== Drosophila melanogaster Dmel\CG9799 – LD47749p [Q9VFV8] ==

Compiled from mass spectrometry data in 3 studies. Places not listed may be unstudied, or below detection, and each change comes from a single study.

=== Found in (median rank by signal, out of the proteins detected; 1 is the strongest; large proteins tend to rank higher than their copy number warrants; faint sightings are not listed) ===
- prepupa [rank 3800 of 6900 (1 study)]

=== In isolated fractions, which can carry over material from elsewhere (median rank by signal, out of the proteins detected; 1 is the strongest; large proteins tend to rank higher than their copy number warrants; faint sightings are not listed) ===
- Kc167 cells, nucleus [rank 990 of 3600 (1 study)]

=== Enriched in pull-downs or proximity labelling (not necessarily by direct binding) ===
- UV crosslinked vs non-crosslinked [oligo-dT polyA+ RNA pull-downs from Drosophila S2 cells]: 4× (n=3)